# Vitis vinifera NADH dehydrogenase [ubiquinone] 1 beta subcomplex subunit 9 (VIT_03s0038g00720)

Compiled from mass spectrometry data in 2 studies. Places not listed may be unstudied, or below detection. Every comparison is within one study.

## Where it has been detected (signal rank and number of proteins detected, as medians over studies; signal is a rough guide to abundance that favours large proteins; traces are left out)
  leaf petiole [no. 510 of 3900 (1 study)]
  leaf petiole (Vitis vinifera with Grapevine red blotch virus) [no. 590 of 4000 (1 study)]
  berry skin (Vitis vinifera with Vitis labrusca) [no. 460 of 820 (1 study)]
  berry skin (Vitis vinifera with Vitis berlandieri with Vitis riparia) [no. 610 of 1000 (1 study)]
  leaf [no. 1800 of 2900 (1 study)]
  leaf (Vitis vinifera with Grapevine red blotch virus) [no. 2000 of 3000 (1 study)]